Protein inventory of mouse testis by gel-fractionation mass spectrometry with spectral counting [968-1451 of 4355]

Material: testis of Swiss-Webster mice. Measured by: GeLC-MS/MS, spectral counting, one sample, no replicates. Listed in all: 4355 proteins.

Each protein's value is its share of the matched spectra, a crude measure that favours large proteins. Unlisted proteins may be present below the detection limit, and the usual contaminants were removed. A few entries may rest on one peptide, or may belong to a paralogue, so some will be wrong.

rank	gene	protein	share (%)
968	Glod4	Glyoxalase domain-containing protein 4	0.026
969	Rbbp4	Histone-binding protein RBBP4	0.026
970	Cdc42	Cell division control protein 42 homolog	0.026
971	Copg2	Coatomer subunit gamma-2	0.026
972	Ppme1	Protein phosphatase methylesterase 1	0.026
973	Hnrnpa3	Heterogeneous nuclear ribonucleoprotein A3	0.026
974	Ptbp1	Polypyrimidine tract-binding protein 1	0.026
975	Acsf2	Medium-chain acyl-CoA ligase ACSF2, mitochondrial	0.026
976	Scyl1	N-terminal kinase-like protein	0.026
977	Psmd4	26S proteasome non-ATPase regulatory subunit 4	0.026
978	Fdps	Farnesyl pyrophosphate synthase	0.026
979	Slc25a13	Electrogenic aspartate/glutamate antiporter SLC25A13, mitochondrial	0.026
980	Psmd7	26S proteasome non-ATPase regulatory subunit 7	0.026
981	LOC100040592	Hydroxymethylglutaryl-CoA synthase, cytoplasmic	0.026
982	Rps17	Small ribosomal subunit protein eS17	0.026
983	AA467197	Normal mucosa of esophagus-specific gene 1 protein	0.026
984	Cox5a	Cytochrome c oxidase subunit 5A, mitochondrial	0.026
985	Rpl4	Large ribosomal subunit protein uL4	0.025
986	Aimp1	Aminoacyl tRNA synthase complex-interacting multifunctional protein 1	0.025
987	Fis1	Mitochondrial fission 1 protein	0.025
988	Pafah1b2	Platelet-activating factor acetylhydrolase IB subunit alpha2	0.025
989	Txn1	Thioredoxin	0.025
990	Kpna4	Importin subunit alpha-3	0.025
991	Pcna	Proliferating cell nuclear antigen	0.025
992	D030074E01Rik	MKIAA1012 protein	0.025
993	Acad9	Complex I assembly factor ACAD9, mitochondrial	0.025
994	Tulp2	Tubby-related protein 2	0.025
995	Nup155	Nuclear pore complex protein Nup155	0.025
996	Acss2	Acetyl-coenzyme A synthetase, cytoplasmic	0.025
997	Dtymk	Thymidylate kinase	0.025
998	4930402E16Rik	Pyruvate dehydrogenase phosphatase regulatory subunit, mitochondrial	0.025
999	Cog2	Conserved oligomeric Golgi complex subunit 2	0.025
1000	Cog3	Conserved oligomeric Golgi complex subunit 3	0.025
1001	Ehd2	EH domain-containing protein 2	0.025
1002	Rnf17	RING finger protein 17	0.025
1003	Sephs2	Selenide, water dikinase 2	0.025
1004	Pgm1	Phosphoglucomutase-1	0.025
1005	Cul2	Cullin-2	0.025
1006	Gm6158	similar to hCG1782167	0.025
1007	Ap1gbp1	AP1 subunit gamma-binding protein 1	0.025
1008	Pik3r4	Phosphoinositide 3-kinase regulatory subunit 4	0.025
1009	Psme1	Proteasome activator complex subunit 1	0.025
1010	Cyct	Cytochrome c, testis-specific	0.025
1011	4930550L24Rik	mage-k1	0.025
1012	Kif3b	Kinesin-like protein KIF3B	0.025
1013	Anapc1	Anaphase-promoting complex subunit 1	0.025
1014	Acadl	Long-chain specific acyl-CoA dehydrogenase, mitochondrial	0.025
1015	Cyfip2	Cytoplasmic FMR1-interacting protein 2	0.025
1016	Ssb	Lupus La protein homolog	0.025
1017	Utrn	utrophin	0.025
1018	Cyfip1	Cytoplasmic FMR1-interacting protein 1	0.025
1019	Dpysl5	Dihydropyrimidinase-related protein 5	0.025
1020	Rock1	Rho-associated protein kinase 1	0.025
1021	Ddhd1	Phospholipase DDHD1	0.025
1022	Calu	Calumenin	0.025
1023	Wdr7	WD repeat-containing protein 7	0.025
1024	Trrap	Transformation/transcription domain-associated protein	0.025
1025	Myo9a	Unconventional myosin-IXa	0.025
1026	Ptma	Prothymosin alpha	0.025
1027	Basp1	Brain acid soluble protein 1	0.025
1028	Spcs2	Signal peptidase complex subunit 2	0.025
1029	Glt25d1	Glycosyltransferase 25 family member 1	0.025
1030	Psmb7	Proteasome subunit beta type-7	0.025
1031	Wdr54	WD repeat-containing protein 54	0.025
1032	Spag1	Sperm-associated antigen 1	0.025
1033	Anxa4	Annexin A4	0.025
1034	Scrn2	Secernin-2	0.025
1035	Ftl1	Ferritin light chain 1	0.025
1036	Mlec	Malectin	0.024
1037	Hdac1	Histone deacetylase 1	0.024
1038	4921521F21Rik	RIKEN cDNA 4921521F21, isoform CRA_b	0.024
1039	Fxr1	RNA-binding protein FXR1	0.024
1040	Prpf19	Pre-mRNA-processing factor 19	0.024
1041	Actl6a	Actin-like protein 6A	0.024
1042	Pin1	Peptidyl-prolyl cis-trans isomerase NIMA-interacting 1	0.024
1043	Ddx25	ATP-dependent RNA helicase DDX25	0.024
1044	Gm11223	similar to Pr22 isoform 1	0.024
1045	Cyb5r1	NADH-cytochrome b5 reductase 1	0.024
1046	Apex1	DNA repair nuclease/redox regulator APEX1	0.024
1047	Tdrkh	Tudor and KH domain-containing protein	0.024
1048	Tekt4	Tektin-4	0.024
1049	Gk2	Glycerol kinase 2	0.024
1050	Tctex1d2	Tctex1 domain-containing protein 2	0.024
1051	Stx12	Syntaxin-12	0.024
1052	Ly6k	Lymphocyte antigen 6K	0.024
1053	Aass	Alpha-aminoadipic semialdehyde synthase, mitochondrial	0.024
1054	Smc2	Structural maintenance of chromosomes protein 2	0.024
1055	Pla2g6	85/88 kDa calcium-independent phospholipase A2	0.024
1056	Brwd2	Bromodomain and WD repeat-containing protein 2	0.024
1057	Zfp318	zinc finger protein 318 isoform 1	0.024
1058	Mllt4	Afadin	0.024
1059	Cep110	Centriolin	0.024
1060	Gm1060	UPF0407 protein C2orf39 homolog	0.024
1061	Ykt6	Synaptobrevin homolog YKT6	0.024
1062	Xrn2	5'-3' exoribonuclease 2	0.024
1063	9230110C19Rik	RIKEN cDNA 9230110C19, isoform CRA_a	0.024
1064	BC057079	Uncharacterized protein KIAA1797	0.024
1065	Ywhag	14-3-3 protein gamma	0.024
1066	Pgls	6-phosphogluconolactonase	0.024
1067	Arhgap1	Rho GTPase-activating protein 1	0.024
1068	Tpd52l2	Tumor protein D54	0.024
1069	Atp6v1h	V-type proton ATPase subunit H	0.024
1070	Fubp1	Far upstream element-binding protein 1	0.024
1071	Uqcrfs1	Cytochrome b-c1 complex subunit Rieske, mitochondrial	0.024
1072	Arl8a	ADP-ribosylation factor-like protein 8A	0.024
1073	Got1	Aspartate aminotransferase, cytoplasmic	0.024
1074	Myo18a	Unconventional myosin-XVIIIa	0.024
1075	Atp2b1	Plasma membrane calcium-transporting ATPase 1	0.024
1076	Eif3i	Eukaryotic translation initiation factor 3 subunit I	0.024
1077	C1qbp	Complement component 1 Q subcomponent-binding protein, mitochondrial	0.024
1078	Rap1a	Ras-related protein Rap-1A	0.024
1079	Hibadh	3-hydroxyisobutyrate dehydrogenase, mitochondrial	0.024
1080	Isoc2a	Isochorismatase domain-containing protein 2A	0.024
1081	Stat3	Signal transducer and activator of transcription 3	0.024
1082	Gm10698	Transmembrane emp24 domain-containing protein 2	0.024
1083	Ralb	Ras-related protein Ral-B	0.024
1084	Tpm1	Tropomyosin alpha-1 chain	0.024
1085	Fkbp1a	Peptidyl-prolyl cis-trans isomerase FKBP1A	0.024
1086	Lgals1	Galectin-1	0.024
1087	Sept9	Septin-9	0.024
1088	Spr	Sepiapterin reductase	0.023
1089	Raver1	Ribonucleoprotein PTB-binding 1	0.023
1090	Fuk	L-fucose kinase	0.023
1091	Cdc5l	Cell division cycle 5-like protein	0.023
1092	Cyb5b	Cytochrome b5 type B	0.023
1093	Hspb1	Heat shock protein beta-1	0.023
1094	Mesdc2	Mesoderm development candidate 2	0.023
1095	Wdr12	Ribosome biogenesis protein WDR12	0.023
1096	Meig1	Meiosis-expressed gene 1 protein	0.023
1097	Stk39	STE20/SPS1-related proline-alanine-rich protein kinase	0.023
1098	Cd109	CD109 antigen	0.023
1099	Nup214	Nuclear pore complex protein Nup214	0.023
1100	Adad1	Adenosine deaminase domain-containing protein 1	0.023
1101	Ctnna1	Catenin alpha-1	0.023
1102	Sf1	Splicing factor 1	0.023
1103	Elac2	Zinc phosphodiesterase ELAC protein 2	0.023
1104	Grhpr	Glyoxylate reductase/hydroxypyruvate reductase	0.023
1105	Ranbp1	Ran-specific GTPase-activating protein	0.023
1106	Uchl5	Ubiquitin carboxyl-terminal hydrolase isozyme L5	0.023
1107	Tagln2	Transgelin-2	0.023
1108	Plxnb2	Plexin-B2	0.023
1109	Gtf2i	General transcription factor II-I	0.023
1110	Hsd17b11	Estradiol 17-beta-dehydrogenase 11	0.023
1111	Efhd2	EF-hand domain-containing protein D2	0.023
1112	Spa17	Sperm surface protein Sp17	0.023
1113	Gclc	Glutamate--cysteine ligase catalytic subunit	0.023
1114	Pea15a	Astrocytic phosphoprotein PEA-15	0.023
1115	Rplp2	Large ribosomal subunit protein P2	0.023
1116	Tex14	Inactive serine/threonine-protein kinase TEX14	0.023
1117	Tmx4	Thioredoxin-related transmembrane protein 4	0.023
1118	Tpr	Nucleoprotein TPR	0.023
1119	Ranbp17	Ran-binding protein 17	0.023
1120	Rplp1	Large ribosomal subunit protein P1	0.023
1121	Glo1	Lactoylglutathione lyase	0.023
1122	Pgm2l1	Glucose 1,6-bisphosphate synthase	0.023
1123	Pdcd4	Programmed cell death protein 4	0.023
1124	Kif15	Kinesin-like protein KIF15	0.023
1125	Rpl3	Large ribosomal subunit protein uL3	0.023
1126	Acsl3	Fatty acid CoA ligase Acsl3	0.023
1127	Mdh1	Malate dehydrogenase, cytoplasmic	0.023
1128	Cops7a	COP9 signalosome complex subunit 7a	0.023
1129	Vps29	Vacuolar protein sorting-associated protein 29	0.023
1130	Gcc2	GRIP and coiled-coil domain-containing protein 2	0.023
1131	C330023M02Rik	TPR repeat-containing protein C12orf30 homolog	0.023
1132	Vwa5a	von Willebrand factor A domain-containing protein 5A	0.023
1133	Atp2b4	Plasma membrane calcium-transporting ATPase 4	0.023
1134	Usp32	Ubiquitin carboxyl-terminal hydrolase 32	0.023
1135	Rnpep	Aminopeptidase B	0.023
1136	M6prbp1	Mannose-6-phosphate receptor-binding protein 1	0.023
1137	Pcyox1	Prenylcysteine oxidase 1	0.023
1138	Cenpe	Centromere-associated protein E	0.023
1139	Sirt2	NAD-dependent protein deacetylase sirtuin-2	0.023
1140	Lypla1	Acyl-protein thioesterase 1	0.023
1141	Hnrnpab	Heterogeneous nuclear ribonucleoprotein A/B	0.023
1142	Acss1	Acetyl-coenzyme A synthetase 2-like, mitochondrial	0.023
1143	Hsd3b1	3 beta-hydroxysteroid dehydrogenase/Delta 5-->4-isomerase type 1	0.023
1144	H2afx	Histone H2A.x	0.023
1145	Eefsec	Selenocysteine-specific elongation factor	0.023
1146	Dynll1	Dynein light chain 1, cytoplasmic	0.023
1147	Ndufa13	NADH dehydrogenase [ubiquinone] 1 alpha subcomplex subunit 13	0.022
1148	Ndufs3	NADH dehydrogenase [ubiquinone] iron-sulfur protein 3, mitochondrial	0.022
1149	Cep72	Centrosomal protein of 72 kDa	0.022
1150	Ech1	Delta(3,5)-Delta(2,4)-dienoyl-CoA isomerase, mitochondrial	0.022
1151	Ywhab	14-3-3 protein beta/alpha	0.022
1152	Csnk2a1	Casein kinase II subunit alpha	0.022
1153	Ppp2cb	Serine/threonine-protein phosphatase 2A catalytic subunit beta isoform	0.022
1154	Bzw1	eIF5-mimic protein 2	0.022
1155	Plbd2	Putative phospholipase B-like 2	0.022
1156	Vps25	Vacuolar protein-sorting-associated protein 25	0.022
1157	Ndufb10	NADH dehydrogenase [ubiquinone] 1 beta subcomplex subunit 10	0.022
1158	Slc38a10	Solute carrier family 38 member 10	0.022
1159	Psmg1	Proteasome assembly chaperone 1	0.022
1160	Mapk3	Mitogen-activated protein kinase 3	0.022
1161	Kctd19	BTB/POZ domain-containing protein KCTD19	0.022
1162	Smarcc2	SWI/SNF complex subunit SMARCC2	0.022
1163	Nmt2	Glycylpeptide N-tetradecanoyltransferase 2	0.022
1164	Gm8394	similar to zeta proteasome chain	0.022
1165	Actn4	Alpha-actinin-4	0.022
1166	Asna1	Arsenical pump-driving ATPase	0.022
1167	Csrp1	Cysteine and glycine-rich protein 1	0.022
1168	Picalm	Phosphatidylinositol-binding clathrin assembly protein	0.022
1169	Tuba8	Tubulin alpha-8 chain	0.022
1170	Hdgfrp2	Hepatoma-derived growth factor-related protein 2	0.022
1171	Crabp1	Cellular retinoic acid-binding protein 1	0.022
1172	Tbcc	Tubulin-specific chaperone C	0.022
1173	Gstp2	Glutathione S-transferase P 2	0.022
1174	Atp13a1	Endoplasmic reticulum transmembrane helix translocase	0.022
1175	Cstf3	Cleavage stimulation factor subunit 3	0.022
1176	Nagk	N-acetyl-D-glucosamine kinase	0.022
1177	Syce1	Synaptonemal complex central element protein 1	0.022
1178	Lrrc34	Leucine-rich repeat-containing protein 34	0.022
1179	Lnpep	Leucyl-cystinyl aminopeptidase	0.022
1180	Fkbp3	Peptidyl-prolyl cis-trans isomerase FKBP3	0.022
1181	Nt5c	5'(3')-deoxyribonucleotidase, cytosolic type	0.022
1182	Coasy	Bifunctional coenzyme A synthase	0.022
1183	Ahcyl1	S-adenosylhomocysteine hydrolase-like protein 1	0.022
1184	Lrrc47	Leucine-rich repeat-containing protein 47	0.022
1185	Phpt1	14 kDa phosphohistidine phosphatase	0.022
1186	Afg3l2	Mitochondrial inner membrane m-AAA protease component AFG3L2	0.022
1187	Gc	Vitamin D-binding protein	0.022
1188	Ckap4	Cytoskeleton-associated protein 4	0.022
1189	Aoc3	Amine oxidase [copper-containing] 3	0.022
1190	Lman1	Protein ERGIC-53	0.022
1191	Mcm5	DNA replication licensing factor MCM5	0.022
1192	Psme2	Proteasome activator complex subunit 2	0.022
1193	Srp72	signal recognition particle 72	0.022
1194	Eif2s2	Eukaryotic translation initiation factor 2 subunit 2	0.022
1195	Sub1	Activated RNA polymerase II transcriptional coactivator p15	0.022
1196	Eef1b2	Elongation factor 1-beta	0.022
1197	Cand2	Cullin-associated NEDD8-dissociated protein 2	0.022
1198	Hars	Histidyl-tRNA synthetase, cytoplasmic	0.022
1199	Plg	Plasminogen	0.022
1200	Hspg2	Basement membrane-specific heparan sulfate proteoglycan core protein	0.022
1201	1810074P20Rik	UPF0555 protein KIAA0776	0.022
1202	Ivd	Isovaleryl-CoA dehydrogenase, mitochondrial	0.022
1203	Vps26a	Vacuolar protein sorting-associated protein 26A	0.022
1204	Lrrc59	Leucine-rich repeat-containing protein 59	0.022
1205	Ftl2	Ferritin light chain 2	0.021
1206	Ankrd17	Ankyrin repeat domain-containing protein 17	0.021
1207	Kif11	Kinesin-like protein KIF11	0.021
1208	Stk33	Serine/threonine-protein kinase 33	0.021
1209	Cryz	Quinone oxidoreductase	0.021
1210	Acox1	Peroxisomal acyl-coenzyme A oxidase 1	0.021
1211	Ndufa5	NADH dehydrogenase [ubiquinone] 1 alpha subcomplex subunit 5	0.021
1212	Hnrnpd	Heterogeneous nuclear ribonucleoprotein D0	0.021
1213	1810063B07Rik	Uncharacterized protein C6orf64 homolog	0.021
1214	Eps15l1	Epidermal growth factor receptor substrate 15-like 1	0.021
1215	Suclg2	Succinate--CoA ligase [GDP-forming] subunit beta, mitochondrial	0.021
1216	Ift80	Intraflagellar transport protein 80 homolog	0.021
1217	Slc25a1	Tricarboxylate transport protein, mitochondrial	0.021
1218	Cast	Calpastatin	0.021
1219	Skiv2l	superkiller viralicidic activity 2-like	0.021
1220	Gm6776	similar to leucine zipper transcription factor-like 1	0.021
1221	Ogfr	Opioid growth factor receptor	0.021
1222	Cyp51	Lanosterol 14-alpha demethylase	0.021
1223	Fhl1	Four and a half LIM domains protein 1	0.021
1224	Cisd1	CDGSH iron-sulfur domain-containing protein 1	0.021
1225	Rps2	Small ribosomal subunit protein uS5	0.021
1226	1300018I05Rik	FtsJ methyltransferase domain-containing protein 2	0.021
1227	Pbk	Lymphokine-activated killer T-cell-originated protein kinase	0.021
1228	Ppa2	Inorganic pyrophosphatase 2, mitochondrial	0.021
1229	Surf4	Surfeit locus protein 4	0.021
1230	Ddx39	ATP-dependent RNA helicase DDX39	0.021
1231	Anln	Anillin	0.021
1232	Gnpat	Dihydroxyacetone phosphate acyltransferase	0.021
1233	Ncor2	Nuclear receptor corepressor 2	0.021
1234	Tbc1d15	TBC1 domain family member 15	0.021
1235	Itga1	Integrin alpha-1	0.021
1236	Rad50	DNA repair protein RAD50	0.021
1237	Map2k2	Dual specificity mitogen-activated protein kinase kinase 2	0.021
1238	Btf3l4	Transcription factor BTF3 homolog 4	0.021
1239	Echs1	Enoyl-CoA hydratase, mitochondrial	0.021
1240	Clptm1l	Lipid scramblase CLPTM1L	0.021
1241	Oxr1	Oxidation resistance protein 1	0.021
1242	Hnrnph1	Heterogeneous nuclear ribonucleoprotein H	0.021
1243	Acot9	Acyl-coenzyme A thioesterase 9, mitochondrial	0.021
1244	Idh3a	Isocitrate dehydrogenase [NAD] subunit alpha, mitochondrial	0.021
1245	Lrrc23	Leucine-rich repeat-containing protein 23	0.021
1246	Blvrb	Flavin reductase (NADPH)	0.021
1247	Aimp2	Aminoacyl tRNA synthase complex-interacting multifunctional protein 2	0.021
1248	Lamb2	Laminin subunit beta-2	0.021
1249	Fbxo21	F-box only protein 21	0.021
1250	Gm3531	Transcription factor BTF3	0.021
1251	Cog6	Conserved oligomeric Golgi complex subunit 6	0.021
1252	Rpa1	Replication protein A 70 kDa DNA-binding subunit	0.021
1253	Wars	Tryptophanyl-tRNA synthetase, cytoplasmic	0.021
1254	Lman2	Vesicular integral-membrane protein VIP36	0.021
1255	Ubxn1	UBX domain-containing protein 1	0.021
1256	Ublcp1	Ubiquitin-like domain-containing CTD phosphatase 1	0.021
1257	Cetn1	Centrin-1	0.021
1258	Gm3244	NADH dehydrogenase [ubiquinone] 1 beta subcomplex subunit 4	0.021
1259	Vamp3	Vesicle-associated membrane protein 3	0.021
1260	Fkbp2	Peptidyl-prolyl cis-trans isomerase FKBP2	0.021
1261	LOC100040531	Dynein light chain Tctex-type 1	0.021
1262	Pdcl2	Phosducin-like protein 2	0.02
1263	Ppm1b	Protein phosphatase 1B	0.02
1264	Naglu	Alpha-N-acetylglucosaminidase	0.02
1265	Pcmt1	Protein-L-isoaspartate(D-aspartate) O-methyltransferase	0.02
1266	Txndc12	Thioredoxin domain-containing protein 12	0.02
1267	Pmpca	Mitochondrial-processing peptidase subunit alpha	0.02
1268	Qdpr	Dihydropteridine reductase	0.02
1269	Mtpn	Myotrophin	0.02
1270	Rif1	Telomere-associated protein RIF1	0.02
1271	Pafah1b3	Platelet-activating factor acetylhydrolase IB subunit alpha1	0.02
1272	Naca	Nascent polypeptide-associated complex subunit alpha, muscle-specific form	0.02
1273	Eif6	Eukaryotic translation initiation factor 6	0.02
1274	Idi1	Isopentenyl-diphosphate Delta-isomerase 1	0.02
1275	Oxct1	Succinyl-CoA:3-ketoacid coenzyme A transferase 1, mitochondrial	0.02
1276	Eif2s3x	Eukaryotic translation initiation factor 2 subunit 3, X-linked	0.02
1277	Ndufa9	NADH dehydrogenase [ubiquinone] 1 alpha subcomplex subunit 9, mitochondrial	0.02
1278	Kifap3	Kinesin-associated protein 3	0.02
1279	Snx3	Sorting nexin-3	0.02
1280	Nup133	Nuclear pore complex protein Nup133	0.02
1281	Msto1	Protein misato homolog 1	0.02
1282	Sar1b	Small COPII coat GTPase SAR1B	0.02
1283	Parg	Poly(ADP-ribose) glycohydrolase	0.02
1284	Sdhb	Succinate dehydrogenase [ubiquinone] iron-sulfur subunit, mitochondrial	0.02
1285	Acads	Short-chain specific acyl-CoA dehydrogenase, mitochondrial	0.02
1286	Akr1b8	Aldose reductase-related protein 2	0.02
1287	Rps9	Small ribosomal subunit protein uS4	0.02
1288	Ncapg	non-SMC condensin I complex, subunit G	0.02
1289	Dido1	Death-inducer obliterator 1	0.02
1290	Capzb	F-actin-capping protein subunit beta	0.02
1291	Psma3	Proteasome subunit alpha type-3	0.02
1292	Capza2	F-actin-capping protein subunit alpha-2	0.02
1293	Myef2	Myelin expression factor 2	0.02
1294	IPI00134378	25 kDa protein	0.02
1295	2310005E10Rik	aldo-keto reductase family 1, member B10	0.02
1296	Vapb	Vesicle-associated membrane protein-associated protein B	0.02
1297	Cttn	Src substrate cortactin	0.02
1298	Psmb3	Proteasome subunit beta type-3	0.02
1299	Dync1li1	Cytoplasmic dynein 1 light intermediate chain 1	0.02
1300	Alg2	Alpha-1,3/1,6-mannosyltransferase ALG2	0.02
1301	Timm44	Mitochondrial import inner membrane translocase subunit TIM44	0.02
1302	Hsd17b12	Very-long-chain 3-oxoacyl-CoA reductase	0.02
1303	Rplp0	Large ribosomal subunit protein uL10	0.02
1304	Rab1b	Ras-related protein Rab-1B	0.02
1305	Srrt	Serrate RNA effector molecule homolog	0.02
1306	Rab5c	Ras-related protein Rab-5C	0.02
1307	Ubqln1	Ubiquilin-1	0.02
1308	Gnai2	Guanine nucleotide-binding protein G(i) subunit alpha-2	0.02
1309	Chchd2	Coiled-coil-helix-coiled-coil-helix domain-containing protein 2	0.02
1310	Cog8	Conserved oligomeric Golgi complex subunit 8	0.02
1311	Rdx	Radixin	0.02
1312	Nsf	Vesicle-fusing ATPase	0.02
1313	Lcp1	Plastin-2	0.02
1314	Gpt2	Alanine aminotransferase 2	0.02
1315	Smarca4	SWI/SNF-related matrix-associated actin-dependent regulator of chromatin subfamily A member 4	0.02
1316	Cenpf	centromere protein F	0.02
1317	Stxbp1	Syntaxin-binding protein 1	0.02
1318	Pgrmc2	Membrane-associated progesterone receptor component 2	0.02
1319	Topbp1	DNA topoisomerase 2-binding protein 1	0.02
1320	Puf60	Poly(U)-binding-splicing factor PUF60	0.02
1321	Itpr2	Inositol 1,4,5-trisphosphate-gated calcium channel ITPR2	0.02
1322	Rabl5	Rab-like protein 5	0.02
1323	Rpl6	Large ribosomal subunit protein eL6	0.02
1324	Zpbp	Zona pellucida-binding protein 1	0.02
1325	Nans	N-acetylneuraminate-9-phosphate synthase	0.02
1326	Prps1	Ribose-phosphate pyrophosphokinase 1	0.02
1327	Spag16	Sperm-associated antigen 16 protein	0.02
1328	Atp2a3	Sarcoplasmic/endoplasmic reticulum calcium ATPase 3	0.02
1329	Cgn	Cingulin	0.02
1330	9130014G24Rik	189 kDa protein	0.02
1331	Fam62a	Extended synaptotagmin-1	0.02
1332	Chd1l	Chromodomain-helicase-DNA-binding protein 1-like	0.02
1333	Diap2	diaphanous homolog 2 isoform 2	0.019
1334	Pmpcb	Mitochondrial-processing peptidase subunit beta	0.019
1335	Pbp2	Phosphatidylethanolamine-binding protein 2	0.019
1336	Aplp2	Amyloid beta precursor like protein 2	0.019
1337	Zw10	Centromere/kinetochore protein zw10 homolog	0.019
1338	Cetn4	Centrin-4	0.019
1339	Ccdc65	Dynein regulatory complex subunit 2	0.019
1340	0610037L13Rik	UPF0587 protein C1orf123 homolog	0.019
1341	Gsn	Gelsolin	0.019
1342	4732415M23Rik	Uncharacterized protein C16orf55 homolog	0.019
1343	Osbpl11	Oxysterol-binding protein-related protein 11	0.019
1344	Tmed4	Transmembrane emp24 domain-containing protein 4	0.019
1345	Armc4		0.019
1346	Faf1	FAS-associated factor 1	0.019
1347	Anxa1	Annexin A1	0.019
1348	Trim36	E3 ubiquitin-protein ligase Trim36	0.019
1349	Tcp11	T-complex protein 11	0.019
1350	Abcf3	ATP-binding cassette sub-family F member 3	0.019
1351	Ppp1cb	Serine/threonine-protein phosphatase PP1-beta catalytic subunit	0.019
1352	Rad23b	UV excision repair protein RAD23 homolog B	0.019
1353	1700009N14Rik	RIKEN cDNA 1700009N14 gene	0.019
1354	Atg7	Ubiquitin-like modifier-activating enzyme ATG7	0.019
1355	Cnbp	CCHC-type zinc finger nucleic acid binding protein	0.019
1356	Tbcb	Tubulin-folding cofactor B	0.019
1357	Sfpq	Splicing factor, proline- and glutamine-rich	0.019
1358	Tubgcp2	Gamma-tubulin complex component 2	0.019
1359	1300010F03Rik	Uncharacterized protein KIAA0564 homolog	0.019
1360	Itgav	Integrin alpha-V	0.019
1361	Dhx30	ATP-dependent RNA helicase DHX30	0.019
1362	Acadm	Medium-chain specific acyl-CoA dehydrogenase, mitochondrial	0.019
1363	Aqr	RNA helicase aquarius	0.019
1364	Ppp4r1	Serine/threonine-protein phosphatase 4 regulatory subunit 1	0.019
1365	Rpl7	Large ribosomal subunit protein uL30	0.019
1366	Nln	Neurolysin, mitochondrial	0.019
1367	EG628438	CPN10-like protein	0.019
1368	Ndufa8	NADH dehydrogenase [ubiquinone] 1 alpha subcomplex subunit 8	0.019
1369	Sirt1	NAD-dependent protein deacetylase sirtuin-1	0.019
1370	Ipo11	Importin-11	0.019
1371	Ociad1	OCIA domain-containing protein 1	0.019
1372	Psmd14	26S proteasome non-ATPase regulatory subunit 14	0.019
1373	Rps5	Small ribosomal subunit protein uS7	0.019
1374	Blvra	Biliverdin reductase A	0.019
1375	Cops3	COP9 signalosome complex subunit 3	0.019
1376	Nit2	Omega-amidase NIT2	0.019
1377	Acbd3	Golgi resident protein GCP60	0.019
1378	Ap2a2	AP-2 complex subunit alpha-2	0.019
1379	Snx2	Sorting nexin-2	0.019
1380	Txndc5	Thioredoxin domain-containing protein 5	0.019
1381	Acyp1	Acylphosphatase-1	0.019
1382	Ndufv2	NADH dehydrogenase [ubiquinone] flavoprotein 2, mitochondrial	0.019
1383	Serpinh1	Serpin H1	0.019
1384	Capza1	F-actin-capping protein subunit alpha-1	0.019
1385	Dis3	Exosome complex exonuclease RRP44	0.019
1386	Nxn	Nucleoredoxin	0.019
1387	Tm9sf2	Transmembrane 9 superfamily member 2	0.019
1388	Nsdhl	Sterol-4-alpha-carboxylate 3-dehydrogenase, decarboxylating	0.019
1389	Ero1l	ERO1-like protein alpha	0.019
1390	Gnb2	Guanine nucleotide-binding protein G(I)/G(S)/G(T) subunit beta-2	0.019
1391	Rpl23	Large ribosomal subunit protein uL14	0.019
1392	Upf2	Regulator of nonsense transcripts 2	0.019
1393	Arhgef11	Rho guanine nucleotide exchange factor (GEF) 11	0.019
1394	Sfxn3	Sideroflexin-3	0.019
1395	Fam129a	Protein Niban	0.019
1396	Magohb	Protein mago nashi homolog 2	0.019
1397	Cox6a1	Cytochrome c oxidase subunit 6A1, mitochondrial	0.019
1398	Cox6c	Cytochrome c oxidase subunit 6C	0.019
1399	Eif3m	Eukaryotic translation initiation factor 3 subunit M	0.019
1400	Utp20	Small subunit processome component 20 homolog	0.019
1401	Gfpt1	Glutamine--fructose-6-phosphate aminotransferase [isomerizing] 1	0.019
1402	Myg1	MYG1 exonuclease	0.018
1403	Slc27a1	Long-chain fatty acid transport protein 1	0.018
1404	Asah1	Acid ceramidase	0.018
1405	Fermt2	Fermitin family homolog 2	0.018
1406	Tbcel	Tubulin-specific chaperone cofactor E-like protein	0.018
1407	Metap2	Methionine aminopeptidase 2	0.018
1408	Car2	Carbonic anhydrase 2	0.018
1409	Arhgap29	Rho GTPase-activating protein 29	0.018
1410	Trappc4	Trafficking protein particle complex subunit 4	0.018
1411	Wdr77	Methylosome protein WDR77	0.018
1412	Sf3a3	Splicing factor 3A subunit 3	0.018
1413	Kif5a	Kinesin heavy chain isoform 5A	0.018
1414	Cmpk1	UMP-CMP kinase	0.018
1415	Gm5044	hypothetical protein isoform 2	0.018
1416	Serpina3c	Serine protease inhibitor A3C	0.018
1417	Spg11	Spatacsin	0.018
1418	Nit1	Deaminated glutathione amidase	0.018
1419	Syncrip	Heterogeneous nuclear ribonucleoprotein Q	0.018
1420	Rbp1	Retinol-binding protein 1	0.018
1421	Impa1	Inositol monophosphatase 1	0.018
1422	Bpnt1	3'(2'),5'-bisphosphate nucleotidase 1	0.018
1423	Ak1	Adenylate kinase isoenzyme 1	0.018
1424	Gpsn2	Synaptic glycoprotein SC2	0.018
1425	Ddx46	Probable ATP-dependent RNA helicase DDX46	0.018
1426	Sec11a	Signal peptidase complex catalytic subunit SEC11A	0.018
1427	Sacm1l	Phosphatidylinositol-3-phosphatase SAC1	0.018
1428	Ubap2l	Ubiquitin-associated protein 2-like	0.018
1429	Parp1	Poly [ADP-ribose] polymerase 1	0.018
1430	Eif2b4	Translation initiation factor eIF2B subunit delta	0.018
1431	Vprbp	Protein VPRBP	0.018
1432	LOC100046871	GPI transamidase component PIG-T	0.018
1433	Gtl3	UPF0468 protein C16orf80 homolog	0.018
1434	Fam98b	Protein FAM98B	0.018
1435	LOC100045866	Transcription elongation factor B polypeptide 1	0.018
1436	Gstt3	Glutathione S-transferase theta-3	0.018
1437	Ddx20	Probable ATP-dependent RNA helicase DDX20	0.018
1438	Cope	Coatomer subunit epsilon	0.018
1439	Ube3c	Ubiquitin-protein ligase E3C	0.018
1440	Ubxn6	UBX domain-containing protein 6	0.018
1441	Akr7a5	Aflatoxin B1 aldehyde reductase member 2	0.018
1442	Ppp1r13l	RelA-associated inhibitor	0.018
1443	Ttc12	Tetratricopeptide repeat protein 12	0.018
1444	Ndufb8	NADH dehydrogenase [ubiquinone] 1 beta subcomplex subunit 8, mitochondrial	0.018
1445	D6Wsu116e	Protein FAM21	0.018
1446	Capns1	Calpain small subunit 1	0.018
1447	Arl6	ADP-ribosylation factor-like protein 6	0.018
1448	Sh3gl1	Endophilin-A2	0.018
1449	Abhd6	Monoacylglycerol lipase ABHD6	0.018
1450	Chordc1	Cysteine and histidine-rich domain-containing protein 1	0.018
1451	Nt5c3l	30 kDa protein	0.018